# Plasmodium falciparum PF3D7_1239500 (DNA topoisomerase 2) [Q8I528]

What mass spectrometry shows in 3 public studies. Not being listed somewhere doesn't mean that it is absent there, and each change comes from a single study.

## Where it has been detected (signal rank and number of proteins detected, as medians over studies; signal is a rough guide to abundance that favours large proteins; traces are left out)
asexual blood stage (Plasmodium falciparum with Homo sapiens)	rank 3000 of 5900 (1 study)
cultured cells	rank 2300 of 3500 (1 study)
gametocytes	rank 2600 of 4300 (1 study)

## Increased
GD1 knockout vs wild type, day 5 — Plasmodium falciparum gametocytes in cultured human red blood cells — 1.7-fold (n=5)